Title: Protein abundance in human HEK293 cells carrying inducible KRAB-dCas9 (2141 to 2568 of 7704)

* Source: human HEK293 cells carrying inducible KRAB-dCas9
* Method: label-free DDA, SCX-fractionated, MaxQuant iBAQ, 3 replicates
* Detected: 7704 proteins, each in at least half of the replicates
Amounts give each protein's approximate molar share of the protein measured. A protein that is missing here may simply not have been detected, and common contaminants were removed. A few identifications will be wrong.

rank	gene	description	abundance (ppm)
2141	ACOT1/ACOT2	Acyl-coenzyme A thioesterase 1	52
2142	LIMA1	LIM domain and actin-binding protein 1	52
2143	CDCA8	Borealin	52
2144	OGFOD1	Prolyl 3-hydroxylase OGFOD1	52
2145	C19orf53	Leydig cell tumor 10 kDa protein homolog	52
2146	CDC40	Pre-mRNA-processing factor 17	52
2147	GATAD2B	Transcriptional repressor p66-beta	52
2148	HDHD5	Haloacid dehalogenase-like hydrolase domain-containing 5	52
2149	NELFCD	Negative elongation factor C/D	52
2150	FRG1	Protein FRG1	52
2151	NSFL1C	NSFL1 cofactor p47	51
2152	NSRP1	Nuclear speckle splicing regulatory protein 1	51
2153	GMPR2	GMP reductase 2	51
2154	NUP107	Nuclear pore complex protein Nup107	51
2155	STX12	Syntaxin-12	51
2156	RABL6	Rab-like protein 6	51
2157	HIBCH	3-hydroxyisobutyryl-CoA hydrolase, mitochondrial	51
2158	PAPOLA	Poly(A) polymerase alpha	51
2159	PALS2	Protein PALS2	51
2160	NEK7	Serine/threonine-protein kinase Nek7	51
2161	BCAT2	Branched-chain-amino-acid aminotransferase, mitochondrial	51
2162	RABL3	Rab-like protein 3	51
2163	MKRN2	E3 ubiquitin-protein ligase makorin-2	51
2164	POLR1F	DNA-directed RNA polymerase I subunit RPA43	51
2165	MRPS30	Large ribosomal subunit protein mL65	51
2166	PPP4C	Serine/threonine-protein phosphatase 4 catalytic subunit	51
2167	RAB3GAP2	Rab3 GTPase-activating protein non-catalytic subunit	51
2168	APMAP	Adipocyte plasma membrane-associated protein	51
2169	MRPS16	Small ribosomal subunit protein bS16m	51
2170	ATP2B4	Plasma membrane calcium-transporting ATPase 4	51
2171	ARRB2	Beta-arrestin-2	51
2172	DUS3L	tRNA-dihydrouridine(47) synthase [NAD(P)(+)]-like	51
2173	PRPS2	Ribose-phosphate pyrophosphokinase 2	51
2174	RTTN	Rotatin	51
2175	SAR1B	Small COPII coat GTPase SAR1B	51
2176	RAB3GAP1	Rab3 GTPase-activating protein catalytic subunit	50
2177	DPM1	Dolichol-phosphate mannosyltransferase subunit 1	50
2178	OPA1	Dynamin-like GTPase OPA1, mitochondrial	50
2179	MED18	Mediator of RNA polymerase II transcription subunit 18	50
2180	UQCC2	Ubiquinol-cytochrome c reductase complex assembly factor 2	50
2181	MRPL38	Large ribosomal subunit protein mL38	50
2182	ABHD10	Palmitoyl-protein thioesterase ABHD10, mitochondrial	50
2183	SUGP2	SURP and G-patch domain-containing protein 2	50
2184	MOCS2	Molybdopterin synthase sulfur carrier subunit	50
2185	UBE2V2	Ubiquitin-conjugating enzyme E2 variant 2	50
2186	PLS1	Plastin-1	50
2187	MORF4L2	Mortality factor 4-like protein 2	50
2188	MED24	Mediator of RNA polymerase II transcription subunit 24	50
2189	MMAB	Corrinoid adenosyltransferase MMAB	50
2190	SLK	STE20-like serine/threonine-protein kinase	50
2191	NIPSNAP2	Protein NipSnap homolog 2	50
2192	GTF3C2	General transcription factor 3C polypeptide 2	50
2193	APEH	Acylamino-acid-releasing enzyme	49
2194	ATF1	Cyclic AMP-dependent transcription factor ATF-1	49
2195	MYO6	Unconventional myosin-VI	49
2196	GNAQ	Guanine nucleotide-binding protein G(q) subunit alpha	49
2197	TMX2	Thioredoxin-related transmembrane protein 2	49
2198	THOC2	THO complex subunit 2	49
2199	CFDP1	Craniofacial development protein 1	49
2200	LIN28B	Protein lin-28 homolog B	49
2201	M0QYT0	RRM domain-containing protein	49
2202	RPP30	Ribonuclease P protein subunit p30	49
2203	RPAP3	RNA polymerase II-associated protein 3	49
2204	C8orf33	UPF0488 protein C8orf33	49
2205	ERG28	Ergosterol biosynthetic protein 28 homolog	49
2206	ATP6V1H	V-type proton ATPase subunit H	49
2207	DPF2	Zinc finger protein ubi-d4	49
2208	PICALM	Phosphatidylinositol-binding clathrin assembly protein	49
2209	HECTD1	E3 ubiquitin-protein ligase HECTD1	49
2210	PTCD3	Small ribosomal subunit protein mS39	49
2211	FAHD2A	Oxaloacetate tautomerase FAHD2A, mitochondrial	49
2212	PLP2	Proteolipid protein 2	49
2213	KRI1	Protein KRI1 homolog	49
2214	SCAF8	SR-related and CTD-associated factor 8	49
2215	ACBD6	Acyl-CoA-binding domain-containing protein 6	49
2216	ERLIN1	Erlin-1	49
2217	MRPL45	Large ribosomal subunit protein mL45	49
2218	CNIH1	Protein cornichon homolog 1	49
2219	POR	NADPH--cytochrome P450 reductase	49
2220	COASY	Bifunctional coenzyme A synthase	49
2221	SNAPIN	SNARE-associated protein Snapin	49
2222	UBXN7	UBX domain-containing protein 7	49
2223	THOC7	THO complex subunit 7	49
2224	AARSD1	Alanyl-tRNA editing protein Aarsd1	49
2225	ALDH2	Aldehyde dehydrogenase, mitochondrial	49
2226	MRPS12	Small ribosomal subunit protein uS12m	49
2227	TICAM2/TMED7	TIR domain-containing adapter molecule 2	48
2228	PRIM2	DNA primase large subunit	48
2229	PPP4R3A	Serine/threonine-protein phosphatase 4 regulatory subunit 3A	48
2230	AIDA	Axin interactor, dorsalization-associated protein	48
2231	ATG4B	Cysteine protease ATG4B	48
2232	CERS2	Ceramide synthase 2	48
2233	SPCS2	Signal peptidase complex subunit 2	48
2234	FKBP5	Peptidyl-prolyl cis-trans isomerase FKBP5	48
2235	HK2	Hexokinase-2	48
2236	SPRYD4	SPRY domain-containing protein 4	48
2237	DNAJC2	DnaJ homolog subfamily C member 2	48
2238	QRICH1	Transcriptional regulator QRICH1	48
2239	OGT	UDP-N-acetylglucosamine--peptide N-acetylglucosaminyltransferase 110 kDa subunit	48
2240	H3C1/H3-4	Histone H3.1	48
2241	ABCD3	ATP-binding cassette sub-family D member 3	48
2242	GOLPH3	Golgi phosphoprotein 3	48
2243	HDGFL2	Hepatoma-derived growth factor-related protein 2	48
2244	CNOT3	CCR4-NOT transcription complex subunit 3	48
2245	EMC1	ER membrane protein complex subunit 1	48
2246	KIF11	Kinesin-like protein KIF11	48
2247	GEMIN2	Gem-associated protein 2	48
2248	RABGGTB	Geranylgeranyl transferase type-2 subunit beta	48
2249	MT-ND4	NADH-ubiquinone oxidoreductase chain 4	48
2250	SPR	Sepiapterin reductase	48
2251	GINS4	DNA replication complex GINS protein SLD5	48
2252	CSTF3	Cleavage stimulation factor subunit 3	48
2253	RSL24D1	Probable ribosome biogenesis protein RLP24	48
2254	PITPNA	Phosphatidylinositol transfer protein alpha isoform	48
2255	BABAM2	BRISC and BRCA1-A complex member 2	47
2256	RAB1B	Ras-related protein Rab-1B	47
2257	IDH3G	Isocitrate dehydrogenase [NAD] subunit gamma, mitochondrial	47
2258	EMC8	ER membrane protein complex subunit 8	47
2259	DHRS7	Dehydrogenase/reductase SDR family member 7	47
2260	DYNLL2	Dynein light chain 2, cytoplasmic	47
2261	NOMO2/NOMO3	BOS complex subunit NOMO2	47
2262	TMEM70	Transmembrane protein 70, mitochondrial	47
2263	MRPL21	Large ribosomal subunit protein bL21m	47
2264	DYNC1I2	Cytoplasmic dynein 1 intermediate chain 2	47
2265	MTA1	Metastasis-associated protein MTA1	47
2266	CCDC86	Coiled-coil domain-containing protein 86	47
2267	DNAJC11	DnaJ homolog subfamily C member 11	47
2268	ZW10	Centromere/kinetochore protein zw10 homolog	47
2269	MRPS33	Small ribosomal subunit protein mS33	47
2270	LRATD2	Protein LRATD2	47
2271	NCKAP1	Nck-associated protein 1	47
2272	MAX	Protein max	47
2273	SHPK	Sedoheptulokinase	47
2274	NGDN	Neuroguidin	47
2275	ERGIC3	Endoplasmic reticulum-Golgi intermediate compartment protein 3	47
2276	MTURN	Maturin	47
2277	BACC1	BPTF-associated chromatin complex component 1	47
2278	POP4	Ribonuclease P protein subunit p29	47
2279	QTRT1	Queuine tRNA-ribosyltransferase catalytic subunit 1	47
2280	COQ8A	Atypical kinase COQ8A, mitochondrial	47
2281	WDCP	WD repeat and coiled-coil-containing protein	46
2282	LIG3	DNA ligase 3	46
2283	METTL1	tRNA (guanine-N(7)-)-methyltransferase	46
2284	HAGH	Hydroxyacylglutathione hydrolase, mitochondrial	46
2285	SDAD1	Protein SDA1 homolog	46
2286	AATF	Protein AATF	46
2287	AAGAB	Alpha- and gamma-adaptin-binding protein p34	46
2288	ARHGAP17	Rho GTPase-activating protein 17	46
2289	GTF3C4	General transcription factor 3C polypeptide 4	46
2290	HNRNPLL	Heterogeneous nuclear ribonucleoprotein L-like	46
2291	KANK2	KN motif and ankyrin repeat domain-containing protein 2	46
2292	ARF5	ADP-ribosylation factor 5	46
2293	MRPL57	Large ribosomal subunit protein mL63	46
2294	RELA	Transcription factor p65	46
2295	ADD1	Alpha-adducin	46
2296	CD58	Lymphocyte function-associated antigen 3	46
2297	FMR1	Fragile X messenger ribonucleoprotein 1	46
2298	GPN1	GPN-loop GTPase 1	46
2299	SCO2	Protein SCO2 homolog, mitochondrial	46
2300	RNF126	E3 ubiquitin-protein ligase RNF126	46
2301	MRPL40	Large ribosomal subunit protein mL40	46
2302	POFUT1	GDP-fucose protein O-fucosyltransferase 1	46
2303	ORC4	Origin recognition complex subunit 4	46
2304	AP3M1	AP-3 complex subunit mu-1	45
2305	GTF2B	Transcription initiation factor IIB	45
2306	DERL1	Derlin-1	45
2307	ALDH3A2	Aldehyde dehydrogenase family 3 member A2	45
2308	THOC1	THO complex subunit 1	45
2309	EIF1AD	Probable RNA-binding protein EIF1AD	45
2310	DHPS	Deoxyhypusine synthase	45
2311	POLD2	DNA polymerase delta subunit 2	45
2312	PDCD2L	Programmed cell death protein 2-like	45
2313	TUBA1C	Tubulin alpha-1C chain	45
2314	THYN1	Thymocyte nuclear protein 1	45
2315	STXBP3	Syntaxin-binding protein 3	45
2316	HELLS	Lymphoid-specific helicase	45
2317	CWC27	Spliceosome-associated protein CWC27 homolog	45
2318	PRPH	Peripherin	45
2319	HUWE1	E3 ubiquitin-protein ligase HUWE1	45
2320	NOL10	Nucleolar protein 10	45
2321	DTD1	D-aminoacyl-tRNA deacylase 1	45
2322	MICOS10	MICOS complex subunit MIC10	45
2323	PRCC	Proline-rich protein PRCC	45
2324	PLXNA1	Plexin-A1	45
2325	MDC1	Mediator of DNA damage checkpoint protein 1	45
2326	COMMD4	COMM domain-containing protein 4	45
2327	SCRN1	Secernin-1	45
2328	YES1	Tyrosine-protein kinase Yes	45
2329	CBR3	Carbonyl reductase [NADPH] 3	45
2330	ZNF48	Zinc finger protein 48	45
2331	WBP11	WW domain-binding protein 11	45
2332	CHMP5	Charged multivesicular body protein 5	44
2333	EXOSC5	Exosome complex component RRP46	44
2334	ABRAXAS2	BRISC complex subunit Abraxas 2	44
2335	EMP3	Epithelial membrane protein 3	44
2336	SDF2L1	Stromal cell-derived factor 2-like protein 1	44
2337	GTPBP1	GTP-binding protein 1	44
2338	RAC3	Ras-related C3 botulinum toxin substrate 3	44
2339	SNF8	Vacuolar-sorting protein SNF8	44
2340	DPH5	Diphthine methyl ester synthase	44
2341	UBE2Q1	Ubiquitin-conjugating enzyme E2 Q1	44
2342	SGTB	Small glutamine-rich tetratricopeptide repeat-containing protein beta	44
2343	STRBP	Spermatid perinuclear RNA-binding protein	44
2344	PUS1	Pseudouridylate synthase 1 homolog	44
2345	PDHX	Pyruvate dehydrogenase protein X component, mitochondrial	44
2346	UBA5	Ubiquitin-like modifier-activating enzyme 5	44
2347	CDK5RAP3	CDK5 regulatory subunit-associated protein 3	44
2348	RBPJ	Recombining binding protein suppressor of hairless	44
2349	ORC3	Origin recognition complex subunit 3	44
2350	HPS6	BLOC-2 complex member HPS6	44
2351	GNA13	Guanine nucleotide-binding protein subunit alpha-13	44
2352	FIBP	Acidic fibroblast growth factor intracellular-binding protein	44
2353	DBR1	Lariat debranching enzyme	44
2354	STT3B	Dolichyl-diphosphooligosaccharide--protein glycosyltransferase subunit STT3B	44
2355	CD55	Complement decay-accelerating factor	44
2356	AKT1S1	Proline-rich AKT1 substrate 1	44
2357	M6PR	Cation-dependent mannose-6-phosphate receptor	44
2358	GSK3B	Glycogen synthase kinase-3 beta	44
2359	DHRS7B	Dehydrogenase/reductase SDR family member 7B	44
2360	POLR1E	DNA-directed RNA polymerase I subunit RPA49	44
2361	GADD45GIP1	Large ribosomal subunit protein mL64	44
2362	SCAMP4	Secretory carrier-associated membrane protein 4	44
2363	TIMM17A	Mitochondrial import inner membrane translocase subunit Tim17-A	44
2364	CPSF2	Cleavage and polyadenylation specificity factor subunit 2	44
2365	OSBP	Oxysterol-binding protein 1	44
2366	SYMPK	Symplekin	44
2367	TIMM10	Mitochondrial import inner membrane translocase subunit Tim10	43
2368	RAB4A	Ras-related protein Rab-4A	43
2369	PSME3IP1	PSME3-interacting protein	43
2370	CCDC43	Coiled-coil domain-containing protein 43	43
2371	NVL	Nuclear valosin-containing protein-like	43
2372	SEC62	Translocation protein SEC62	43
2373	REXO4	RNA exonuclease 4	43
2374	SAFB2	Scaffold attachment factor B2	43
2375	NDC1	Nucleoporin NDC1	43
2376	PPIG	Peptidyl-prolyl cis-trans isomerase G	43
2377	GEMIN5	Gem-associated protein 5	43
2378	NHLRC2	NHL repeat-containing protein 2	43
2379	ATP6V1F	V-type proton ATPase subunit F	43
2380	CBS	Cystathionine beta-synthase	43
2381	SUMF2	Inactive C-alpha-formylglycine-generating enzyme 2	43
2382	UGGT1	UDP-glucose:glycoprotein glucosyltransferase 1	43
2383	NELFA	Negative elongation factor A	43
2384	OTUD6B	Deubiquitinase OTUD6B	43
2385	NUCB2	Nucleobindin-2	43
2386	RAP2C	Ras-related protein Rap-2c	43
2387	SPC25	Kinetochore protein Spc25	43
2388	DNTTIP2	Deoxynucleotidyltransferase terminal-interacting protein 2	43
2389	TPX2	Targeting protein for Xklp2	43
2390	P3H1	Prolyl 3-hydroxylase 1	43
2391	PYGB	Glycogen phosphorylase, brain form	43
2392	CAMK2D	Calcium/calmodulin-dependent protein kinase type II subunit delta	43
2393	MRPS10	Small ribosomal subunit protein uS10m	43
2394	POLR2A	DNA-directed RNA polymerase II subunit RPB1	42
2395	TRMT1	tRNA (guanine(26)-N(2))-dimethyltransferase	42
2396	RNF40	E3 ubiquitin-protein ligase BRE1B	42
2397	TRIAP1	TP53-regulated inhibitor of apoptosis 1	42
2398	PAK1IP1	p21-activated protein kinase-interacting protein 1	42
2399	SF3B4	Splicing factor 3B subunit 4	42
2400	SNX1	Sorting nexin-1	42
2401	NCOA5	Nuclear receptor coactivator 5	42
2402	FTL	Ferritin light chain	42
2403	SNX12	Sorting nexin-12	42
2404	CDK12	Cyclin-dependent kinase 12	42
2405	FDXR	NADPH:adrenodoxin oxidoreductase, mitochondrial	42
2406	TPRKB	EKC/KEOPS complex subunit TPRKB	42
2407	POGLUT3	Protein O-glucosyltransferase 3	42
2408	GIGYF2	GRB10-interacting GYF protein 2	42
2409	VASP	Vasodilator-stimulated phosphoprotein	42
2410	PRKAG1	5'-AMP-activated protein kinase subunit gamma-1	42
2411	RHOG	Rho-related GTP-binding protein RhoG	42
2412	GLMP	Glycosylated lysosomal membrane protein	42
2413	CCDC59	Thyroid transcription factor 1-associated protein 26	42
2414	NME3	Nucleoside diphosphate kinase 3	42
2415	RAP1GDS1	Rap1 GTPase-GDP dissociation stimulator 1	42
2416	CPSF4	Cleavage and polyadenylation specificity factor subunit 4	42
2417	LARS2	Leucine--tRNA ligase, mitochondrial	42
2418	GATD1	Glutamine amidotransferase-like class 1 domain-containing protein 1	42
2419	PRPSAP1	Phosphoribosyl pyrophosphate synthase-associated protein 1	42
2420	ADPRS	ADP-ribosylhydrolase ARH3	42
2421	GOPC	Golgi-associated PDZ and coiled-coil motif-containing protein	42
2422	NUP153	Nuclear pore complex protein Nup153	42
2423	RRAS2	Ras-related protein R-Ras2	42
2424	INTS3	Integrator complex subunit 3	42
2425	ELOVL5	Very long chain fatty acid elongase 5	42
2426	FAR1	Fatty acyl-CoA reductase 1	42
2427	CTCF	Transcriptional repressor CTCF	42
2428	AHNAK	Neuroblast differentiation-associated protein AHNAK	42
2429	RPS6KB1	Ribosomal protein S6 kinase beta-1	42
2430	SNAP23	Synaptosomal-associated protein 23	41
2431	NPTN	Neuroplastin	41
2432	GTF3C3	General transcription factor 3C polypeptide 3	41
2433	CLPX	ATP-dependent clpX-like chaperone, mitochondrial	41
2434	SEC11A	Signal peptidase complex catalytic subunit SEC11A	41
2435	DYNC1LI2	Cytoplasmic dynein 1 light intermediate chain 2	41
2436	COL17A1	Collagen alpha-1(XVII) chain	41
2437	PPIC	Peptidyl-prolyl cis-trans isomerase C	41
2438	NPC2	NPC intracellular cholesterol transporter 2	41
2439	NOL9	Polynucleotide 5'-hydroxyl-kinase NOL9	41
2440	MPHOSPH10	U3 small nucleolar ribonucleoprotein protein MPP10	41
2441	FOXK1	Forkhead box protein K1	41
2442	ASF1A	Histone chaperone ASF1A	41
2443	GLYR1	Cytokine-like nuclear factor N-PAC	41
2444	MARCHF5	E3 ubiquitin-protein ligase MARCHF5	41
2445	SPC24	Kinetochore protein Spc24	41
2446	EHD1	EH domain-containing protein 1	41
2447	PREPL	Prolyl endopeptidase-like	41
2448	METTL5	rRNA N(6)-adenosine-methyltransferase METTL5	41
2449	ORC5	Origin recognition complex subunit 5	41
2450	COX6A1	Cytochrome c oxidase subunit 6A1, mitochondrial	41
2451	ACACA	Acetyl-CoA carboxylase 1	41
2452	GATAD2A	Transcriptional repressor p66-alpha	41
2453	MCU	Calcium uniporter protein, mitochondrial	41
2454	RNASEH2B	Ribonuclease H2 subunit B	41
2455	MRPL33	Large ribosomal subunit protein bL33m	41
2456	LAS1L	Ribosomal biogenesis protein LAS1L	41
2457	CAPZA2	F-actin-capping protein subunit alpha-2	41
2458	LRRC58	Leucine-rich repeat-containing protein 58	41
2459	NTMT1	N-terminal Xaa-Pro-Lys N-methyltransferase 1	41
2460	FAM32A	Protein FAM32A	41
2461	DPH1	2-(3-amino-3-carboxypropyl)histidine synthase subunit 1	41
2462	TCEAL4	Transcription elongation factor A protein-like 4	41
2463	CEBPG	CCAAT/enhancer-binding protein gamma	41
2464	ARL8A	ADP-ribosylation factor-like protein 8A	40
2465	TMEM263	Transmembrane protein 263	40
2466	EPN1	Epsin-1	40
2467	UBE2A	Ubiquitin-conjugating enzyme E2 A	40
2468	PDLIM5	PDZ and LIM domain protein 5	40
2469	DHX40	Probable ATP-dependent RNA helicase DHX40	40
2470	WDR70	WD repeat-containing protein 70	40
2471	UPF3B	Regulator of nonsense transcripts 3B	40
2472	BCS1L	Mitochondrial chaperone BCS1	40
2473	TP53RK	EKC/KEOPS complex subunit TP53RK	40
2474	ESF1	ESF1 homolog	40
2475	WDHD1	WD repeat and HMG-box DNA-binding protein 1	40
2476	COPS7A	COP9 signalosome complex subunit 7a	40
2477	WDR48	WD repeat-containing protein 48	40
2478	HEXA	Beta-hexosaminidase subunit alpha	40
2479	DNAJC12	DnaJ homolog subfamily C member 12	40
2480	WDR4	tRNA (guanine-N(7)-)-methyltransferase non-catalytic subunit WDR4	40
2481	EPPK1	Epiplakin	40
2482	TM9SF2	Transmembrane 9 superfamily member 2	40
2483	PEX14	Peroxisomal membrane protein PEX14	40
2484	POLR1B	DNA-directed RNA polymerase I subunit RPA2	40
2485	NDUFS4	NADH dehydrogenase [ubiquinone] iron-sulfur protein 4, mitochondrial	40
2486	RPF1	Ribosome production factor 1	40
2487	CRIPT	Cysteine-rich PDZ-binding protein	40
2488	XAB2	Pre-mRNA-splicing factor SYF1	40
2489	MARCKSL1	MARCKS-related protein	40
2490	SLC25A4	ADP/ATP translocase 1	40
2491	SFXN3	Sideroflexin-3	40
2492	SLC38A2	Sodium-coupled neutral amino acid symporter 2	40
2493	MCFD2	Multiple coagulation factor deficiency protein 2	40
2494	SLC7A1	High affinity cationic amino acid transporter 1	40
2495	NIT1	Deaminated glutathione amidase	40
2496	CNP	2',3'-cyclic-nucleotide 3'-phosphodiesterase	40
2497	PELO	Protein pelota homolog	40
2498	UBE2R2	Ubiquitin-conjugating enzyme E2 R2	39
2499	LANCL2	LanC-like protein 2	39
2500	DDX20	Probable ATP-dependent RNA helicase DDX20	39
2501	PIH1D1	PIH1 domain-containing protein 1	39
2502	JAM3	Junctional adhesion molecule C	39
2503	CYBA	Cytochrome b-245 light chain	39
2504	TOR1AIP1	Torsin-1A-interacting protein 1	39
2505	CWF19L1	CWF19-like protein 1	39
2506	GPX8	Probable glutathione peroxidase 8	39
2507	RPS19BP1	Active regulator of SIRT1	39
2508	GMPPB	Mannose-1-phosphate guanylyltransferase catalytic subunit beta	39
2509	SLC2A1	Solute carrier family 2, facilitated glucose transporter member 1	39
2510	GNAI1	Guanine nucleotide-binding protein G(i) subunit alpha-1	39
2511	ILK	Scaffold protein ILK	39
2512	AARS2	Alanine--tRNA ligase, mitochondrial	39
2513	PRIM1	DNA primase small subunit	39
2514	MYO1B	Unconventional myosin-Ib	39
2515	ATXN7L3B	Ataxin-7-like protein 3B	39
2516	EMC4	ER membrane protein complex subunit 4	39
2517	GTF2A2	Transcription initiation factor IIA subunit 2	39
2518	NUDT9	ADP-ribose pyrophosphatase, mitochondrial	39
2519	PAIP2	Polyadenylate-binding protein-interacting protein 2	39
2520	CETN2	Centrin-2	39
2521	AKAP8L	A-kinase anchor protein 8-like	39
2522	ZNF593	Zinc finger protein 593	39
2523	BRCC3	Lys-63-specific deubiquitinase BRCC36	39
2524	COIL	Coilin	38
2525	XRCC4	DNA repair protein XRCC4	38
2526	RBM15	RNA-binding protein 15	38
2527	CARS1	Cysteine--tRNA ligase, cytoplasmic	38
2528	DCK	Deoxycytidine kinase	38
2529	SCFD1	Sec1 family domain-containing protein 1	38
2530	RTN1	Reticulon-1	38
2531	KIF2C	Kinesin-like protein KIF2C	38
2532	TMEM97	Sigma intracellular receptor 2	38
2533	CENPVL2/CENPVL3/CENPVL1	Centromere protein V-like protein 2	38
2534	IPO8	Importin-8	38
2535	MFAP1	Microfibrillar-associated protein 1	38
2536	ERAL1	GTPase Era, mitochondrial	38
2537	SLFN11	Schlafen family member 11	38
2538	NUDT16	U8 snoRNA-decapping enzyme	38
2539	CTSC	Dipeptidyl peptidase 1	38
2540	CDK6	Cyclin-dependent kinase 6	38
2541	SEC23B	Protein transport protein Sec23B	38
2542	TRMT61A	tRNA (adenine(58)-N(1))-methyltransferase catalytic subunit TRMT61A	38
2543	MPHOSPH6	M-phase phosphoprotein 6	38
2544	MLF2	Myeloid leukemia factor 2	38
2545	L1RE1	LINE-1 retrotransposable element ORF1 protein	38
2546	PRP4K	Serine/threonine-protein kinase PRP4 homolog	38
2547	EEA1	Early endosome antigen 1	38
2548	ARHGAP18	Rho GTPase-activating protein 18	38
2549	SAP30BP	SAP30-binding protein	38
2550	TBPL1	TATA box-binding protein-like 1	38
2551	MTARC1	Mitochondrial amidoxime-reducing component 1	38
2552	POLR3K	DNA-directed RNA polymerase III subunit RPC10	37
2553	DDA1	DET1- and DDB1-associated protein 1	37
2554	AP2A2	AP-2 complex subunit alpha-2	37
2555	ECHDC1	Ethylmalonyl-CoA decarboxylase	37
2556	ZNF428	Zinc finger protein 428	37
2557	TUBGCP2	Gamma-tubulin complex component 2	37
2558	DNAJB6	DnaJ homolog subfamily B member 6	37
2559	DCPS	m7GpppX diphosphatase	37
2560	SMARCD1	SWI/SNF-related matrix-associated actin-dependent regulator of chromatin subfamily D member 1	37
2561	MRPS15	Small ribosomal subunit protein uS15m	37
2562	GPD2	Glycerol-3-phosphate dehydrogenase, mitochondrial	37
2563	ATXN2	Ataxin-2	37
2564	NUCB1	Nucleobindin-1	37
2565	WTAP	Pre-mRNA-splicing regulator WTAP	37
2566	UBR7	Putative E3 ubiquitin-protein ligase UBR7	37
2567	ERVK3-1	Endogenous retrovirus group K3 member 1	37
2568	OGA	Protein O-GlcNAcase	37